# Danio rerio txlnba, Taxilin beta a [Q5RIN3]

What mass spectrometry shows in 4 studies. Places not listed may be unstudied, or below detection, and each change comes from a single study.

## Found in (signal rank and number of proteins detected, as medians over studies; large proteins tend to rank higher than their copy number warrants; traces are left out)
• ventricle; no. 1200 of 5000 (1 study)
• larval trunk; no. 1600 of 5700 (1 study)
• atrium; no. 1600 of 5300 (1 study)
• embryo; no. 2000 of 7700 (1 study)
• larva; no. 880 of 1300 (1 study)